TLCD2 – TLC domain-containing protein 2 in Homo sapiens [A6NGC4]

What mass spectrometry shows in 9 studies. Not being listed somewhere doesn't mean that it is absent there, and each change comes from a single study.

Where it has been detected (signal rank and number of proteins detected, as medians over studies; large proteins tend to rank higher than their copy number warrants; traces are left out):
intestinal organoid monolayers (Homo sapiens with microbial community)  #4200 of 6300 (1 study)

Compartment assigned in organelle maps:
endoplasmic reticulum membrane (UniProt gives cell membrane)  HEK293 cells

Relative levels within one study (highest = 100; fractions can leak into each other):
HCC1937 cells 100, HCC1569 cells 79, BT-549 cells 52, HCC70 cells 46, down to HCC1954 cells 24
T47D cells 100, MDA-MB-157 cells 57, BT-20 cells 28, SUM149PT cells 23, down to CAL-51 cells 11

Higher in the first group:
TNFa-mix vs untreated, in human Caco-2 cells: 1.7x (n=6)
sotorasib (3 days) vs DMSO, in human pancreatic ductal adenocarcinoma cells: 2x (n=3)
rosiglitazone vs DMSO (8 days), in in vitro differentiated human SGBS adipocytes: 1.5x (n=3)
10 µM TBBPA vs DMSO (8 days), in in vitro differentiated human SGBS adipocytes: 1.6x (n=4)

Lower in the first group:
iPSC 201B7 vs parental dermal fibroblasts, in human induced pluripotent stem cells 201B7 vs human dermal fibroblasts HDF1388 in culture: quantified only in Fibroblasts (n=3)
CL1-5 cell line vs CL1-0 cell line, in membrane proteins from human lung adenocarcinoma cell lines: 1.9x (n=3)

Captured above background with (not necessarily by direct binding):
E273T envelope pull-down vs control pull-down, in anti-FLAG pull-downs from human HaCaT keratinocytes expressing FLAG-tagged dengue virus envelope protein: quantified only in HaCaT E273T (n=3)